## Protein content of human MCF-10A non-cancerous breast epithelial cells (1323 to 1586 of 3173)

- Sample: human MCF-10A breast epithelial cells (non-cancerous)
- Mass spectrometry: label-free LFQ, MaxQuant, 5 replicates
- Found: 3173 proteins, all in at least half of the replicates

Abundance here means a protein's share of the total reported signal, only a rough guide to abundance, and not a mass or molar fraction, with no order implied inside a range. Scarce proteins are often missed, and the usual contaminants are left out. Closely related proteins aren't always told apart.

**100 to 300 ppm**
ABCD3 (ATP-binding cassette sub-family D member 3); ACACA (Acetyl-CoA carboxylase 1); ACBD3 (Golgi resident protein GCP60); ACOT13 (Acyl-coenzyme A thioesterase 13); ACOT9 (Acyl-coenzyme A thioesterase 9, mitochondrial); ADAR (Double-stranded RNA-specific adenosine deaminase); ADSL (Adenylosuccinate lyase); AGL (Glycogen debranching enzyme); AKR7A2 (Aflatoxin B1 aldehyde reductase member 2); ALDH1B1 (Aldehyde dehydrogenase X, mitochondrial); ALDH4A1 (Delta-1-pyrroline-5-carboxylate dehydrogenase, mitochondrial); ALG1 (Chitobiosyldiphosphodolichol beta-mannosyltransferase); AP2S1 (AP-2 complex subunit sigma); AP3B1 (AP-3 complex subunit beta-1); ARHGDIB (Rho GDP-dissociation inhibitor 2); ARPC1A (Actin-related protein 2/3 complex subunit 1A); ARPC5L (Actin-related protein 2/3 complex subunit 5-like protein); ATP6V0D1 (V-type proton ATPase subunit d 1); ATP6V1G1 (V-type proton ATPase subunit G 1); ATP6V1H (V-type proton ATPase subunit H); BCAT2 (Branched-chain-amino-acid aminotransferase, mitochondrial); BOLA2 (BolA-like protein 2); BUB3 (Mitotic checkpoint protein BUB3); CAB39 (Calcium-binding protein 39); CD81 (CD81 antigen); CHERP (Calcium homeostasis endoplasmic reticulum protein); CPOX (Oxygen-dependent coproporphyrinogen-III oxidase, mitochondrial); CSNK1A1 (Casein kinase I isoform alpha); CSNK2A1 (Casein kinase II subunit alpha); CTBP2 (C-terminal-binding protein 2).
CTPS1 (CTP synthase 1); CUTA (Protein CutA); CZIB (CXXC motif containing zinc binding protein); DCTD (Deoxycytidylate deaminase); DCTN1 (Dynactin subunit 1); DCTN2 (Dynactin subunit 2); DDRGK1 (DDRGK domain-containing protein 1); DENR (Density-regulated protein); DSC2 (Desmocollin-2); DYNLRB1/DYNLRB2 (Dynein light chain roadblock-type 1); ECI2 (Enoyl-CoA delta isomerase 2); ECPAS (Proteasome adapter and scaffold protein ECM29); EIF3J (Eukaryotic translation initiation factor 3 subunit J); ENOPH1 (Enolase-phosphatase E1); FARSB (Phenylalanine--tRNA ligase beta subunit); FLII (Protein flightless-1 homolog); FLOT1 (Flotillin-1); FXR1 (RNA-binding protein FXR1); GDPD3 (Lysophospholipase D GDPD3); GET3 (ATPase GET3); GFPT1 (Glutamine--fructose-6-phosphate aminotransferase [isomerizing] 1); GLS (Glutaminase kidney isoform, mitochondrial); GMFB (Glia maturation factor beta); GNA11 (Guanine nucleotide-binding protein subunit alpha-11); GUK1 (Guanylate kinase); HIBCH (3-hydroxyisobutyryl-CoA hydrolase, mitochondrial); IDI1 (Isopentenyl-diphosphate Delta-isomerase 1); IPO9 (Importin-9); LARP1 (La-related protein 1); LBR (Delta(14)-sterol reductase LBR).
MAP2K2 (Dual specificity mitogen-activated protein kinase kinase 2); MCM2 (DNA replication licensing factor MCM2); MFSD10 (Major facilitator superfamily domain-containing protein 10); MOB1A/MOB1B (MOB kinase activator 1A); MOGS (Mannosyl-oligosaccharide glucosidase); MPDU1 (Mannose-P-dolichol utilization defect 1 protein); MPZL2 (Myelin protein zero-like protein 2); MVD (Diphosphomevalonate decarboxylase); MYBBP1A (Myb-binding protein 1A); NAA10 (N-alpha-acetyltransferase 10); NAPRT (Nicotinate phosphoribosyltransferase); NASP (Nuclear autoantigenic sperm protein); NDUFA12 (NADH dehydrogenase [ubiquinone] 1 alpha subcomplex subunit 12); NDUFA5 (NADH dehydrogenase [ubiquinone] 1 alpha subcomplex subunit 5); NDUFA9 (NADH dehydrogenase [ubiquinone] 1 alpha subcomplex subunit 9, mitochondrial); NDUFAF2 (NADH dehydrogenase [ubiquinone] 1 alpha subcomplex assembly factor 2); NDUFV2 (NADH dehydrogenase [ubiquinone] flavoprotein 2, mitochondrial); NFKB1 (Nuclear factor NF-kappa-B p105 subunit); NSF (Vesicle-fusing ATPase); NTPCR (Cancer-related nucleoside-triphosphatase); NUP205 (Nuclear pore complex protein Nup205); OPA1 (Dynamin-like GTPase OPA1, mitochondrial); PDAP1 (28 kDa heat- and acid-stable phosphoprotein); PHPT1 (14 kDa phosphohistidine phosphatase); PML (Protein PML); PMPCB (Mitochondrial-processing peptidase subunit beta); PPP1R7 (Protein phosphatase 1 regulatory subunit 7); PRMT5 (Protein arginine N-methyltransferase 5); PSMD10 (26S proteasome non-ATPase regulatory subunit 10); PSPC1 (Paraspeckle component 1).
RAB11FIP1 (Rab11 family-interacting protein 1); RANGAP1 (Ran GTPase-activating protein 1); RBM25 (RNA-binding protein 25); RBM39 (RNA-binding protein 39); RCC2 (Protein RCC2); RCN2 (Reticulocalbin-2); RER1 (Protein RER1); RPL36A (Large ribosomal subunit protein eL42); SEC11A (Signal peptidase complex catalytic subunit SEC11A); SEC24C (Protein transport protein Sec24C); SF3A2 (Splicing factor 3A subunit 2); SF3A3 (Splicing factor 3A subunit 3); SGPL1 (Sphingosine-1-phosphate lyase 1); SH3GLB1 (Endophilin-B1); SH3GLB2 (Endophilin-B2); SLC1A5 (Neutral amino acid transporter B(0)); SLC6A14 (Sodium- and chloride-dependent neutral and basic amino acid transporter B(0+)); SNX1 (Sorting nexin-1); SNX2 (Sorting nexin-2); SOD1 (Superoxide dismutase [Cu-Zn]); SPINT1 (Kunitz-type protease inhibitor 1); SRRM1 (Serine/arginine repetitive matrix protein 1); SRRT (Serrate RNA effector molecule homolog); STK24 (Serine/threonine-protein kinase 24); STX7 (Syntaxin-7); SUGT1 (Protein SGT1 homolog); TBCB (Tubulin-folding cofactor B); TMCO1 (Calcium load-activated calcium channel); TMEM165 (Putative divalent cation/proton antiporter TMEM165); TPR (Nucleoprotein TPR).
TRA2B (Transformer-2 protein homolog beta); TWF1 (Twinfilin-1); TXNRD1 (Thioredoxin reductase 1, cytoplasmic); UBE2V2 (Ubiquitin-conjugating enzyme E2 variant 2); UPF1 (Regulator of nonsense transcripts 1); WDR11 (WD repeat-containing protein 11); XPNPEP1 (Xaa-Pro aminopeptidase 1); YAP1 (Transcriptional coactivator YAP1); ZNF207 (BUB3-interacting and GLEBS motif-containing protein ZNF207).

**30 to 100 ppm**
ABCF1 (ATP-binding cassette sub-family F member 1); ABHD10 (Palmitoyl-protein thioesterase ABHD10, mitochondrial); ACAD9 (Complex I assembly factor ACAD9, mitochondrial); ACIN1 (Apoptotic chromatin condensation inducer in the nucleus); ADRM1 (Proteasomal ubiquitin receptor ADRM1); AGPS (Alkyldihydroxyacetonephosphate synthase, peroxisomal); AGTRAP (Type-1 angiotensin II receptor-associated protein); ANKHD1 (Ankyrin repeat and KH domain-containing protein 1); ANXA8L1 (Annexin A8-like protein 1); AP3S1 (AP-3 complex subunit sigma-1); ATP6V0A1 (V-type proton ATPase 116 kDa subunit a 1); ATXN10 (Ataxin-10).
BAX (Apoptosis regulator BAX); BCCIP (BRCA2 and CDKN1A-interacting protein); BCKDHA (2-oxoisovalerate dehydrogenase subunit alpha, mitochondrial); BRIX1 (Ribosome biogenesis protein BRX1 homolog); CARHSP1 (Calcium-regulated heat-stable protein 1); CAVIN2 (Caveolae-associated protein 2); CBR3 (Carbonyl reductase [NADPH] 3); CCDC6 (Coiled-coil domain-containing protein 6); CD55 (Complement decay-accelerating factor); CDK11B/CDK11A (Cyclin-dependent kinase 11B); CHMP1A (Charged multivesicular body protein 1a); CKAP5 (Cytoskeleton-associated protein 5).
CLCA2 (Calcium-activated chloride channel regulator 2); COPS4 (COP9 signalosome complex subunit 4); CTBP1 (C-terminal-binding protein 1); CUL3 (Cullin-3); CUL4B (Cullin-4B); CYP51A1 (Lanosterol 14-alpha demethylase); DDX39A (ATP-dependent RNA helicase DDX39A); DGKA (Diacylglycerol kinase alpha); DNAJB11 (DnaJ homolog subfamily B member 11); DNAJC8 (DnaJ homolog subfamily C member 8); EEF1E1 (Eukaryotic translation elongation factor 1 epsilon-1); ENO2 (Gamma-enolase).
EPS8L1 (Epidermal growth factor receptor kinase substrate 8-like protein 1); ERC1 (ELKS/Rab6-interacting/CAST family member 1); FAM114A1 (Protein NOXP20); FAM3C (Protein FAM3C); FTSJ3 (pre-rRNA 2'-O-ribose RNA methyltransferase FTSJ3); G3BP2 (Ras GTPase-activating protein-binding protein 2); GALNT2 (Polypeptide N-acetylgalactosaminyltransferase 2); GBA1 (Lysosomal acid glucosylceramidase); GHITM (Growth hormone-inducible transmembrane protein); GIPC1 (PDZ domain-containing protein GIPC1); HDGFL2 (Hepatoma-derived growth factor-related protein 2); HMGB3 (High mobility group protein B3).
HMGN1 (High-mobility group nucleosome binding domain 1); HMOX2 (Heme oxygenase 2); IDH2 (Isocitrate dehydrogenase [NADP], mitochondrial); IDH3G (Isocitrate dehydrogenase [NAD] subunit gamma, mitochondrial); IGF2BP2 (Insulin-like growth factor 2 mRNA-binding protein 2); IKBIP (Inhibitor of nuclear factor kappa-B kinase-interacting protein); INPP5A (Inositol polyphosphate-5-phosphatase A); ITGA2 (Integrin alpha-2); KLC1 (Kinesin light chain 1); LANCL1 (Glutathione S-transferase LANCL1); LSM2 (U6 snRNA-associated Sm-like protein LSm2); LUC7L2 (Putative RNA-binding protein Luc7-like 2).
LYAR (Cell growth-regulating nucleolar protein); LYPLAL1 (Lysophospholipase-like protein 1); MBOAT7 (Membrane-bound acylglycerophosphatidylinositol O-acyltransferase MBOAT7); MCCC2 (Methylcrotonoyl-CoA carboxylase beta chain, mitochondrial); MCFD2 (Multiple coagulation factor deficiency protein 2); MPZL1 (Myelin protein zero-like protein 1); MRPL1 (Large ribosomal subunit protein uL1m); MRPS17 (Small ribosomal subunit protein uS17m); MSLN (Mesothelin); MYADM (Myeloid-associated differentiation marker); MYO1D (Unconventional myosin-Id); NAE1 (NEDD8-activating enzyme E1 regulatory subunit).
NAT10 (RNA cytidine acetyltransferase); NCLN (BOS complex subunit NCLN); NCSTN (Nicastrin); NDUFB4 (NADH dehydrogenase [ubiquinone] 1 beta subcomplex subunit 4); NDUFS7 (NADH dehydrogenase [ubiquinone] iron-sulfur protein 7, mitochondrial); NIPSNAP3A (Protein NipSnap homolog 3A); NMT1 (Glycylpeptide N-tetradecanoyltransferase 1); NPM3 (Nucleoplasmin-3); NPTN (Neuroplastin); NUMA1 (Nuclear mitotic apparatus protein 1); OCIAD1 (OCIA domain-containing protein 1); OSBP (Oxysterol-binding protein 1).
PABPN1 (Polyadenylate-binding protein 2); PCK2 (Phosphoenolpyruvate carboxykinase [GTP], mitochondrial); PGAM5 (Serine/threonine-protein phosphatase PGAM5, mitochondrial); PHF5A (PHD finger-like domain-containing protein 5A); PPIH (Peptidyl-prolyl cis-trans isomerase H); PPP1R13L (RelA-associated inhibitor); PRPS1 (Ribose-phosphate pyrophosphokinase 1); PSIP1 (PC4 and SFRS1-interacting protein); PSME3 (Proteasome activator complex subunit 3); PTGR1 (Prostaglandin reductase 1); PTRHD1 (Putative peptidyl-tRNA hydrolase PTRHD1); QDPR (Dihydropteridine reductase).
RAB3GAP2 (Rab3 GTPase-activating protein non-catalytic subunit); RAD50 (DNA repair protein RAD50); RALY (RNA-binding protein Raly); RASA1 (Ras GTPase-activating protein 1); RBM28 (RNA-binding protein 28); RBM3 (RNA-binding protein 3); RBM4 (RNA-binding protein 4); RECQL (ATP-dependent DNA helicase Q1); REXO2 (Oligoribonuclease, mitochondrial); RNF213 (E3 ubiquitin-protein ligase RNF213); RPRD1B (Regulation of nuclear pre-mRNA domain-containing protein 1B); SACM1L (Phosphatidylinositol-3-phosphatase SAC1).
SAMM50 (Sorting and assembly machinery component 50 homolog); SDCBP2 (Syntenin-2); SHC1 (SHC-transforming protein 1); SMARCA5 (SWI/SNF-related matrix-associated actin-dependent regulator of chromatin subfamily A member 5); SNX3 (Sorting nexin-3); SON (Protein SON); SRSF9 (Serine/arginine-rich splicing factor 9); SSH3 (Protein phosphatase Slingshot homolog 3); SSRP1 (FACT complex subunit SSRP1); STAT6 (Signal transducer and activator of transcription 6); STAU1 (Double-stranded RNA-binding protein Staufen homolog 1); STT3B (Dolichyl-diphosphooligosaccharide--protein glycosyltransferase subunit STT3B).
SUMF2 (Inactive C-alpha-formylglycine-generating enzyme 2); THUMPD1 (THUMP domain-containing protein 1); TIAL1 (Nucleolysin TIAR); TIMM44 (Mitochondrial import inner membrane translocase subunit TIM44); TKFC (Triokinase/FMN cyclase); TMED5 (Transmembrane emp24 domain-containing protein 5); TMEM33 (Transmembrane protein 33); TPD52L1 (Tumor protein D53); TRMT112 (Multifunctional methyltransferase subunit TRM112-like protein); TSFM (Elongation factor Ts, mitochondrial); TSN (Translin); TUBG1/TUBG2 (Tubulin gamma-1 chain).
TXNDC12 (Thioredoxin domain-containing protein 12); UBR4 (E3 ubiquitin-protein ligase UBR4); XPO7 (Exportin-7).